**Protein content of whole adult sek-1 mutant Caenorhabditis elegans (rows 1–453 of 5446)**

Untreated, synchronized 1-day-old adult worms carrying the sek-1(km4) loss-of-function mutation were lysed whole. SEK-1 is the MAP kinase kinase that activates the p38 MAPK PMK-1, which controls innate immune and stress-response genes. The sample therefore combines muscle, intestine, hypodermis, neurons and the germline with its embryos.

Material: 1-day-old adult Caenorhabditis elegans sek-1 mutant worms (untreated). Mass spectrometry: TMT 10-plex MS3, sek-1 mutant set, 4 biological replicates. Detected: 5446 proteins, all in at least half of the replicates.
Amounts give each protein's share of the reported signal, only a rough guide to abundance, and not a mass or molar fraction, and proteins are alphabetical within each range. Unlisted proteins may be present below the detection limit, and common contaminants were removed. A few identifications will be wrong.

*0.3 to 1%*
* ATP synthase subunit alpha, mitochondrial (atp-1)
* Elongation factor 1-alpha (eef-1A.1)
* Elongation factor 2 (eef-2)
* Heat shock protein 90 (hsp-90)
* Kettin homolog (ketn-1)
* Myosin-1 (myo-1)
* Myosin-2 (myo-2)
* Myosin-3 (myo-3)
* Twitchin (unc-22)
* Myosin-4 (unc-54)
* Muscle M-line assembly protein unc-89 (unc-89)
* Vitellogenin-6 (vit-6)

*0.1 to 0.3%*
* Alanine--tRNA ligase, cytoplasmic (aars-2)
* Cytoplasmic aconitate hydratase (aco-1)
* Probable aconitate hydratase, mitochondrial (aco-2)
* Actin-1 (act-1)
* Actin (act-5)
* Adenosylhomocysteinase (ahcy-1)
* ALdehyde deHydrogenase (alh-1)
* Probable methylmalonate-semialdehyde/malonate-semialdehyde dehydrogenase [acylating], mitochondrial (alh-8)
* Nuclear anchorage protein 1 (anc-1)
* Adenine Nucleotide Translocator (ant-1.1)
* ATP synthase subunit beta, mitochondrial (atp-2)
* T-complex protein 1 subunit alpha (cct-1)
* T-complex protein 1 subunit delta (cct-4)
* T-complex protein 1 subunit epsilon (cct-5)
* T-complex protein 1 subunit theta (cct-8)
* Ig-like domain-containing protein (CELE_F21C10.7)
* Midasin (CELE_F55F10.1)
* Vacuolar protein sorting-associated protein 13 (CELE_T08G11.1)
* Prion-like-(Q/N-rich)-domain-bearing protein (CELE_Y43F8B.1)
* F-ATPase gamma subunit (CELE_Y69A2AR.18)
* Probable clathrin heavy chain 1 (chc-1)
* CaLponIn-liKe proteins (clik-1)
* Clustered mitochondria protein homolog (clu-1)
* Probable citrate synthase, mitochondrial (cts-1)
* Dynein heavy chain, cytoplasmic (dhc-1)
* Disorganized muscle protein 1 (dim-1)
* Dihydropyrimidine dehydrogenase [NADP(+)] (dpyd-1)
* Glutamyl(E) Amino-acyl tRNA Synthetase (ears-1)
* Sodium/potassium-transporting ATPase subunit alpha (eat-6)
* Enhancer of EfL-1 mutant phenotype (eel-1)
* Eukaryotic translation initiation factor 3 subunit A (egl-45)
* Endoplasmin homolog (enpl-1)
* Uncharacterized protein (epi-1)
* Probable electron transfer flavoprotein subunit alpha, mitochondrial (F27D4.1)
* Probable arginine kinase F46H5.3 (F46H5.3)
* Fatty Acid SyNthase (fasn-1)
* FiLamiN (Actin binding protein) homolog (fln-1)
* GCN (Yeast General Control Nondrepressible) homolog (gcn-1)
* Glutamate dehydrogenase (gdh-1)
* Ras GTPase-activating protein-binding protein gtbp-1 (gtbp-1)
* Hemicentin (him-4)
* N-alpha-acetyltransferase 16, NatA auxiliary subunit (hpo-29)
* Heat shock protein hsp-1 (hsp-1)
* Heat shock 70 kDa protein C (hsp-3)
* Heat shock protein hsp-6 (hsp-6)
* Chaperonin homolog Hsp-60, mitochondrial (hsp-60)
* Isocitrate dehydrogenase (idh-1)
* Intermediate filament protein ifa-1 (ifa-1)
* Intermediate filament protein ifb-1 (ifb-1)
* Intermediate Filament, B (ifb-2)
* Initiation Factor 4G (eIF4G) family (ifg-1)
* LAMinin related. See also lmb (lam-1)
* La-related protein 1 (larp-1)
* CCR4-NOT transcription complex subunit let-711 (let-711)
* rRNA biogenesis protein RRP5 (let-716)
* Myotactin form B (let-805)
* Lin-5 (Five) Interacting protein (lfi-1)
* Malate dehydrogenase, cytoplasmic (mdh-1)
* Malate dehydrogenase, mitochondrial (mdh-2)
* Serine hydroxymethyltransferase (mel-32)
* Myosin, essential light chain (mlc-3)
* MYOsin heavy chain structural genes (myo-5)
* NEPrilysin metallopeptidase family (nep-17)
* Non-muscle MYosin (nmy-1)
* Non-muscle MYosin (nmy-2)
* Nematode Polyprotein Allergen related (npa-1)
* Nuclear Pore complex Protein (npp-21)
* Nicotinic receptor-associated protein 4 (nra-4)
* Polyadenylate-binding protein (pab-1)
* Puromycin-sensitive aminopeptidase (pam-1)
* Propionyl-CoA carboxylase alpha chain, mitochondrial (pcca-1)
* Pyruvate dehydrogenase E1 component subunit alpha (pdha-1)
* Protein disulfide-isomerase 2 (pdi-2)
* Protein disulfide-isomerase (pdi-3)
* Acetyl-CoA carboxylase (pod-2)
* Pre-mRNA-splicing factor 8 homolog (prp-8)
* Multifunctional protein pyr-1 (pyr-1)
* Dolichyl-diphosphooligosaccharide--protein glycosyltransferase subunit 1 (ribo-1)
* Large ribosomal subunit protein uL16 (rpl-10L)
* Large ribosomal subunit protein uL24 (rpl-26)
* Large ribosomal subunit protein uL3 (rpl-3)
* Large ribosomal subunit protein uL4 (rpl-4)
* Large ribosomal subunit protein eL8 (rpl-7A)
* Large ribosomal subunit protein uL10 (rplp-0)
* Proteasome Regulatory Particle, Non-ATPase-like (rpn-1)
* Small ribosomal subunit protein uS9 (rps-16)
* Small ribosomal subunit protein uS5 (rps-2)
* Small ribosomal subunit protein uS3 (rps-3)
* Small ribosomal subunit protein eS1 (rps-3A)
* Small ribosomal subunit protein eS6 (rps-6)
* SPeCtrin (spc-1)
* Transmembrane and Coiled-Coil protein (tcc-1)
* Translationally-controlled tumor protein homolog (tct-1)
* TransKeTolase homolog (tkt-1)
* FERM domain-containing protein (tln-1)
* Tripeptidyl-peptidase 2 (tpp-2)
* Tudor Staphylococcal Nuclease homolog (tsn-1)
* Titin homolog (ttn-1)
* UBA (Human ubiquitin) related (uba-1)
* Paramyosin (unc-15)
* AO66 ankyrin (unc-44)
* Spectrin beta chain (unc-70)
* Protein unc-87 (unc-87)
* Spectrin beta chain (vab-10)
* ViGiLN homolog (vgln-1)
* V-type proton ATPase catalytic subunit A (vha-13)
* Vitellogenin-2 (vit-2)
* Zygote defective protein 9 (zyg-9)

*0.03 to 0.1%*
* ABC transporter, class F (abcf-1)
* ABC transporter, class F (abcf-2)
* ABC transporter, class F (abcf-3)
* ACetyl-CoA Acyltransferase 2 homolog (acaa-2)
* Acyl CoA DeHydrogenase (acdh-12)
* Fatty Acid CoA Synthetase family (acs-13)
* Fatty Acid CoA Synthetase family (acs-5)
* Alcohol dehydrogenase class-3 (adh-5)
* Adenylosuccinate lyase (adsl-1)
* KH domain-containing protein akap-1 (akap-1)
* Fructose-bisphosphate aldolase 1 (aldo-1)
* Fructose-bisphosphate aldolase 2 (aldo-2)
* 10-formyltetrahydrofolate dehydrogenase (alh-3)
* ALdehyde deHydrogenase (alh-6)
* Putative aldehyde dehydrogenase family 7 member A1 homolog (alh-9)
* DNA-directed RNA polymerase II subunit RPB1 (ama-1)
* AP complex subunit beta (apb-1)
* Aspartic protease 6 (asp-6)
* ATPase family AAA domain-containing protein 3 (atad-3)
* ATP synthase subunit (atp-3)
* ATP synthase subunit (atp-5)
* Probable 3-hydroxyacyl-CoA dehydrogenase B0272.3 (B0272.3)
* Branched-chain-amino-acid aminotransferase, cytosolic (bcat-1)
* Probable succinyl-CoA:3-ketoacid coenzyme A transferase, mitochondrial (C05C10.3)
* Uncharacterized protein C05D11.1 (C05D11.1)
* K Homology domain-containing protein (C12D8.1)
* Probable protein disulfide-isomerase A4 (C14B9.2)
* RutC family protein C23G10.2 (C23G10.2)
* Uncharacterized helicase C28H8.3 (C28H8.3)
* DeHydrogenases, Short chain (C30G12.2)
* D-3-phosphoglycerate dehydrogenase (C31C9.2)
* alanine transaminase (C32F10.8)
* Lupus La protein (C44E4.4)
* Cullin-associated NEDD8-dissociated protein 1 (cand-1)
* Cysteinyl Amino-acyl tRNA Synthetase (cars-1)
* CCAR1 homolog (ccar-1)
* CCDC (Human Coiled Coil Domain Containing) homolog (ccdc-47)
* T-complex protein 1 subunit beta (cct-2)
* T-complex protein 1 subunit gamma (cct-3)
* T-complex protein 1 subunit zeta (cct-6)
* Chaperonin Containing TCP-1 (cct-7)
* CPG4 domain-containing protein (CELE_E01G4.6)
* Phosphate carrier protein, mitochondrial (CELE_F01G4.6)
* VWFA domain-containing protein (CELE_F11C1.5)
* Electron transfer flavoprotein subunit beta (CELE_F23C8.5)
* Mitochondrial import inner membrane translocase subunit Tim21 (CELE_F32A11.1)
* Protein CDV3 homolog (CELE_F42A10.5)
* Nucleolar protein 16 (CELE_F49E2.5)
* ATP-dependent RNA helicase (CELE_F55F8.2)
* UTP--glucose-1-phosphate uridylyltransferase (CELE_K08E3.5)
* Carboxypeptidase (CELE_K10C2.1)
* Saccharopine dehydrogenase (CELE_R02D3.1)
* phosphoglucomutase (alpha-D-glucose-1,6-bisphosphate-dependent) (CELE_R05F9.6)
* Acetyl-CoA C-acetyltransferase (CELE_T02G5.7)
* Coatomer subunit gamma (CELE_T14G10.5)
* Alpha-1,4 glucan phosphorylase (CELE_T22F3.3)
* C-type LECtin (CELE_T25C12.3)
* Peptidase M24 domain-containing protein (CELE_W08E12.7)
* arginine kinase (CELE_W10C8.5)
* 10 kDa heat shock protein, mitochondrial (CELE_Y22D7AL.10)
* Dimethylglycine dehydrogenase, mitochondrial (CELE_Y37E3.17)
* Large ribosomal subunit protein uL15 (CELE_Y37E3.8)
* Ribosomal RNA-processing protein 12-like conserved domain-containing protein (CELE_Y46E12BL.2)
* DUF148 domain-containing protein (CELE_Y47G6A.15)
* tRNA (cytosine(34)-C(5))-methyltransferase (CELE_Y48G8AL.5)
* FH2 domain-containing protein (CELE_Y55F3AM.13)
* CUE domain-containing protein (CELE_Y71F9AL.9)
* Cytosolic purine 5'-nucleotidase (CELE_Y71H10B.1)
* Ulp1 protease family, C-terminal catalytic domain containing protein (CELE_Y94H6A.10)
* K Homology domain-containing protein (CELE_ZK418.9)
* NADH dehydrogenase [ubiquinone] 1 beta subcomplex subunit 6 (CELE_ZK809.3)
* C. Elegans Y-box (cey-2)
* ATP-dependent RNA helicase cgh-1 (cgh-1)
* COP9/Signalosome and eIF3 complex-shared subunit 1 (cif-1)
* Coatomer subunit alpha (copa-1)
* Coatomer subunit beta (copb-1)
* Probable coatomer subunit beta' (copb-2)
* Cathepsin L-like (cpl-1)
* CPN-1 (cpn-1)
* Copine family protein 2 (cpna-2)
* Carnitine Palmitoyl Transferase (cpt-2)
* N-terminal acetyltransferase B complex subunit NAA25 homolog (cra-1)
* Chromosome-Segregation and RNAi deficient (csr-1)
* Serine carboxypeptidase ctsa-1.1 (ctsa-1.1)
* Cullin-1 (cul-1)
* Bifunctional L-3-cyanoalanine synthase/cysteine synthase (cysl-2)
* Non-specific lipid-transfer protein-like 2 (daf-22)
* N-alpha-acetyltransferase daf-31 (daf-31)
* Nucleolar protein dao-5 (dao-5)
* Aspartate--tRNA ligase, cytoplasmic (dars-1)
* Lipoamide acyltransferase component of branched-chain alpha-keto acid dehydrogenase complex, mitochondrial (dbt-1)
* DEAD boX helicase homolog (ddx-17)
* DEAD boX helicase homolog (ddx-19)
* DeHydrogenases, Short chain (dhs-28)
* Mesocentin (dig-1)
* Putative H/ACA ribonucleoprotein complex subunit 4 (dkc-1)
* Dihydrolipoyl dehydrogenase, mitochondrial (dld-1)
* DNaJ domain (Prokaryotic heat shock protein) (dnj-11)
* DNaJ domain (Prokaryotic heat shock protein) (dnj-29)
* Dipeptidyl peptidase 3 (dpt-1)
* Prolyl 4-hydroxylase subunit alpha-1 (dpy-18)
* Enoyl-CoA Hydratase (ech-1.2)
* Probable enoyl-CoA hydratase, mitochondrial (ech-6)
* Probable elongation factor 1-gamma (eef-1G)
* Elongation Factor TU family (eftu-2)
* Eukaryotic translation initiation factor 3 subunit C (eif-3.C)
* Eukaryotic translation initiation factor 3 subunit E (eif-3.E)
* Eukaryotic translation initiation factor 3 subunit H (eif-3.H)
* Eukaryotic Initiation Factor (eif-3.j)
* Eukaryotic translation initiation factor 3 subunit L (eif-3.l)
* Enolase (enol-1)
* Eukaryotic Release FActor homolog (erfa-3)
* Moesin/ezrin/radixin homolog 1 (erm-1)
* Uncharacterized protein F23B12.7 (F23B12.7)
* Protein F37C4.5 (F37C4.5)
* Actin-depolymerizing factor 1, isoforms a/b (F53E2.2)
* Periodic tryptophan protein 2 homolog (F55F8.3)
* Fumarylacetoacetase (fah-1)
* Fatty-acid and retinol-binding protein 1 (far-1)
* Fatty-acid and retinol-binding protein 2 (far-2)
* Phenylalanine--tRNA ligase beta subunit (fars-3)
* rRNA 2'-O-methyltransferase fibrillarin (fib-1)
* Peptidylprolyl isomerase (fkb-5)
* Peptidylprolyl isomerase (fkb-6)
* FERM domain (Protein4.1-ezrin-radixin-moesin) family (frm-1)
* 14-3-3-like protein 2 (ftt-2)
* Probable fumarate hydratase, mitochondrial (fum-1)
* Golgi-specific brefeldin A-resistance guanine nucleotide exchange factor 1 homolog (gbf-1)
* Aminomethyltransferase (gcst-1)
* GEI-4 (Four) Interacting protein (gfi-1)
* Elongation factor G, mitochondrial (gfm-1)
* Glycine cleavage system P protein (gldc-1)
* ATP-dependent RNA helicase glh-1 (glh-1)
* ATP-dependent RNA helicase glh-4 (glh-4)
* Valine--tRNA ligase (glp-4)
* Probable glycerol-3-phosphate dehydrogenase, mitochondrial (gpdh-3)
* Glucose-6-phosphate isomerase (gpi-1)
* Glucose-6-phosphate 1-dehydrogenase (gspd-1)
* GYF domain-containing protein gyf-1 (gyf-1)
* Probable 3-ketoacyl-CoA thiolase (hadb-1)
* HECtD1 ubiquitin ligase homolog (hecd-1)
* Spliceosome RNA helicase DDX39B homolog (hel-1)
* Structural maintenance of chromosomes protein 1 (him-1)
* Hsp-70 Interacting Protein homolog (hip-1)
* Histone H4 (his-1)
* 4-hydroxyphenylpyruvate dioxygenase (hpd-1)
* Argonaute protein hrde-1 (hrde-1)
* HnRNP A1 homolog (hrp-2)
* Heat shock protein 110 (hsp-110)
* Endoplasmic reticulum chaperone BiP homolog (hsp-4)
* Isoleucine--tRNA ligase, cytoplasmic (iars-1)
* Transcription factor BTF3 homolog (icd-1)
* Bifunctional glyoxylate cycle protein (icl-1)
* Probable isocitrate dehydrogenase [NAD] subunit alpha, mitochondrial (idha-1)
* Intermediate filament protein ifa-4 (ifa-4)
* Intermediate filament protein ifc-2 (ifc-2)
* Eukaryotic translation initiation factor eIF5B (iffb-1)
* Intermediate filament protein ifp-1 (ifp-1)
* IMportin Beta family (imb-3)
* MICOS complex subunit MIC60-1 (immt-1)
* Eukaryotic initiation factor 4A (inf-1)
* INOsitol-3-phosphate Synthase (inos-1)
* 2,3-bisphosphoglycerate-independent phosphoglycerate mutase (ipgm-1)
* Protein irg-7 (irg-7)
* Putative tricarboxylate transport protein, mitochondrial (K11H3.3)
* Lysine--tRNA ligase (kars-1)
* ATP-dependent RNA helicase laf-1 (laf-1)
* Leucine aminopeptidase 1 (lap-1)
* Putative aminopeptidase W07G4.4 (lap-2)
* Leucine--tRNA ligase (lars-1)
* 32 kDa beta-galactoside-binding lectin (lec-1)
* 32 kDa GBP (lec-2)
* Rho-associated protein kinase let-502 (let-502)
* Adenylate kinase (let-754)
* Uncharacterized protein (lev-11)
* Lamin-1 (lmn-1)
* Lon protease homolog, mitochondrial (lonp-1)
* Low-density lipoprotein receptor-related protein (lrp-1)
* Methionine--tRNA ligase, cytoplasmic (mars-1)
* MBF (Multiprotein bridging factor) transcriptional coactivator (mbf-1)
* Calcium-transporting ATPase (mca-2)
* MethylCrotonoyl-Coenzyme A Carboxylase (Alpha) (mccc-1)
* DNA helicase (mcm-2)
* MonoCarboxylate Transporter family (mct-6)
* Malic enzyme (men-1)
* Papilin (mig-6)
* Myosin regulatory light chain 2 (mlc-2)
* Leucine-rich PPR motif-containing protein, mitochondrial (mma-1)
* Probable methylmalonyl-CoA mutase, mitochondrial (mmcm-1)
* Intermediate filament protein ifa-2 (mua-6)
* Troponin T (mup-2)
* NASP (Human Nuclear Autoantigenic Sperm Protein) homolog (nasp-2)
* Annexin (nex-1)
* Nucleolar GTP-binding protein 2 (ngp-1)
* Non-specific lipid-transfer protein-like 1 (nlt-1)
* Nucleolar GTP-binding protein 1 (nog-1)
* NucleOLar protein (nol-5)
* Nucleolar protein 56 (nol-56)
* Nuclear Pore complex Protein (npp-12)
* Nuclear pore complex protein 14 (npp-14)
* Nuclear Pore complex Protein (npp-9)
* Vesicle-fusing ATPase (nsf-1)
* Guanine nucleotide-binding protein-like 3 homolog (nst-1)
* 26S rRNA (cytosine-C(5))-methyltransferase nsun-1 (nsun-1)
* Nucleolin homolog 1 (nucl-1)
* Aspergillus NUclear Division related (nud-1)
* NADH Ubiquinone Oxidoreductase (nuo-5)
* Probable ornithine aminotransferase, mitochondrial (oatr-1)
* 2-oxoglutarate dehydrogenase, mitochondrial (ogdh-1)
* Obg-like ATPase 1 (ola-1)
* Probable serine/threonine-protein phosphatase PP2A regulatory subunit (paa-1)
* Serine/threonine-protein kinase par-1 (par-1)
* 14-3-3-like protein 1 (par-5)
* Prolyl Amino-acyl tRNA Synthetase (pars-1)
* Proteasome subunit alpha type-6 (pas-1)
* Proteasome subunit alpha type-7 (pas-4)
* Proteasome subunit alpha type-5 (pas-5)
* Proteasome subunit alpha type-1 (pas-6)
* Protein pat-12 (pat-12)
* Proteasome subunit beta type (pbs-2)
* Proteasome subunit pbs-5 (pbs-5)
* Propionyl Coenzyme A Carboxylase Beta subunit (pccb-1)
* Phosphoenolypyruvate CarboxyKinase (pck-2)
* Protein disulfide-isomerase 1 (pdi-1)
* ATP-dependent 6-phosphofructokinase 1 (pfk-1.1)
* Probable phosphoglycerate kinase (pgk-1)
* Uncharacterized protein (pgl-1)
* Mitochondrial prohibitin complex protein 1 (phb-1)
* Mitochondrial prohibitin complex protein 2 (phb-2)
* Transcriptional activator plp-1 (plp-1)
* Phosphoethanolamine N-methyltransferase 2 (pmt-2)
* Prion-like-(Q/N-rich)-domain-bearing protein (pqn-87)
* Proline dehydrogenase 1, mitochondrial (prdh-1)
* Probable peroxiredoxin prdx-3 (prdx-3)
* Pumilio domain-containing protein 12 (puf-12)
* Pyruvate carboxylase 1 (pyc-1)
* Probable glutamine--tRNA ligase (qars-1)
* Small ribosomal subunit protein RACK1 (rack-1)
* Ran GTPase-activating protein 2 (ran-2)
* Probable arginine--tRNA ligase, cytoplasmic (rars-1)
* RNA-binding protein RO60 (rop-1)
* Probable replication factor A 73 kDa subunit (rpa-1)
* RNA Polymerase I/III (A/C) shared subunit (rpac-40)
* Large ribosomal subunit protein uL11 (rpl-12)
* Large ribosomal subunit protein eL13 (rpl-13)
* Large ribosomal subunit protein uL13 (rpl-13A)
* Ribosomal Protein, Large subunit (rpl-14)
* Large ribosomal subunit protein eL15 (rpl-15)
* Large ribosomal subunit protein uL22 (rpl-17)
* Large ribosomal subunit protein eL18 (rpl-18)
* Large ribosomal subunit protein eL19 (rpl-19)
* Large ribosomal subunit protein eL21 (rpl-21)
* Large ribosomal subunit protein uL14 (rpl-23)
* Large ribosomal subunit protein eL28 (rpl-28)
* Ribosomal Protein, Large subunit (rpl-32)
* Large ribosomal subunit protein eL36 (rpl-36)
* Large ribosomal subunit protein uL18 (rpl-5)
* Large ribosomal subunit protein eL6 (rpl-6)
* Large ribosomal subunit protein uL30 (rpl-7)
* Large ribosomal subunit protein uL2 (rpl-8)
* Large ribosomal subunit protein P2 (rplp-2.1)
* 26S proteasome non-ATPase regulatory subunit 14 (rpn-11)
* Proteasomal ubiquitin receptor ADRM1 homolog (rpn-13)
* 26S proteasome non-ATPase regulatory subunit 1 (rpn-2)
* Proteasome Regulatory Particle, Non-ATPase-like (rpn-5)
* Probable 26S proteasome regulatory subunit rpn-6.1 (rpn-6.1)
* DNA-directed RNA polymerase subunit (rpoa-1)
* Small ribosomal subunit protein uS2 (rps-0)
* Ribosomal Protein, Small subunit (rps-11)
* Small ribosomal subunit protein uS15 (rps-13)
* Small ribosomal subunit protein eS17 (rps-17)
* Ribosomal Protein, Small subunit (rps-18)
* Small ribosomal subunit protein eS19 (rps-19)
* Ribosomal Protein, Small subunit (rps-20)
* Ribosomal Protein, Small subunit (rps-22)
* Small ribosomal subunit protein eS25 (rps-25)
* Small ribosomal subunit protein eS4 (rps-4)
* Small ribosomal subunit protein eS7 (rps-7)
* Small ribosomal subunit protein eS8 (rps-8)
* Small ribosomal subunit protein uS4 (rps-9)
* Probable 26S proteasome regulatory subunit 4 (rpt-2)
* Probable S-adenosylmethionine synthase 1 (sams-1)
* Probable serine--tRNA ligase, cytoplasmic (sars-1)
* Neuroglian (sax-7)
* Succinate dehydrogenase [ubiquinone] flavoprotein subunit, mitochondrial (sdha-1)
* Yeast SEC homolog (sec-61)
* Small Glutamine-rich Tetratrico repeat protein (sgt-1)
* Stress-induced protein 1 (sip-1)
* Spectrin beta chain (sma-1)
* AFG3-like protein spg-7 (spg-7)
* Transcription elongation factor SPT5 (spt-5)
* Signal recognition particle subunit SRP68 (srpa-68)
* Signal recognition particle subunit SRP72 (srpa-72)
* Stress-induced-phosphoprotein 1 (sti-1)
* Succinate--CoA ligase [ADP-forming] subunit beta, mitochondrial (suca-1)
* Succinate--CoA ligase [GDP-forming] subunit beta, mitochondrial (sucg-1)
* Succinate--CoA ligase [ADP/GDP-forming] subunit alpha, mitochondrial (sucl-1)
* Succinate--CoA ligase (sucl-2)
* Inosine-5'-monophosphate dehydrogenase (T22D1.3)
* LIM zinc-binding domain-containing protein (tag-273)
* Threonine--tRNA ligase, cytoplasmic (tars-1)
* TransCription Elongation Regulator homolog (tcer-1)
* Probable mitochondrial import inner membrane translocase subunit tin-44 (tin-44)
* TropoNin T (tnt-2)
* HEAT repeat-containing protein 1 homolog (toe-1)
* Mitochondrial import receptor subunit tomm-70 (tomm-70)
* DNA topoisomerase 2 top-2 (top-2)
* Elongation factor Tu homologue (tufm-1)
* Ubiquitin-ribosomal protein eL40 fusion protein (ubq-2)
* Cytochrome b-c1 complex subunit 1, mitochondrial (ucr-1)
* Ubiquinol-Cytochrome c oxidoReductase complex (ucr-2.1)
* UDP-Glucose Glycoprotein glucosylTransferase (uggt-1)
* UDP-glucuronosyltransferase (ugt-22)
* Kinesin heavy chain (unc-116)
* UNC-45 (unc-45)
* Ubiquitinyl hydrolase 1 (usp-5)
* UTP small subunit (SSU) processome component homolog (utp-20)
* Vasa-and Belle-like Helicase (vbh-1)
* Probable voltage-dependent anion-selective channel (vdac-1)
* Probable V-type proton ATPase subunit G (vha-10)
* V-type proton ATPase subunit C (vha-11)
* V-type proton ATPase subunit B 1 (vha-12)
* V-type proton ATPase subunit D (vha-14)
* Probable V-type proton ATPase subunit H 2 (vha-15)
* V-type proton ATPase subunit E (vha-8)
* VIG (Drosophila Vasa Intronic Gene) ortholog (vig-1)
* Vitellogenin-1 (vit-1)
* Vitellogenin-5 (vit-5)
* Argonaute protein wago-1 (wago-1)
* xanthine dehydrogenase (xhd-1)
* EXPOrtin (Nuclear export receptor) (xpo-1)
* 5'-3' exoribonuclease 1 (xrn-1)
* Probable arginine kinase ZC434.8 (ZC434.8)

Muscle myosins, twitchin, paramyosin and titin-like proteins dominate the top of the list together with vitellogenin-6, elongation factors and chaperones. This is the profile expected for whole adult hermaphrodites.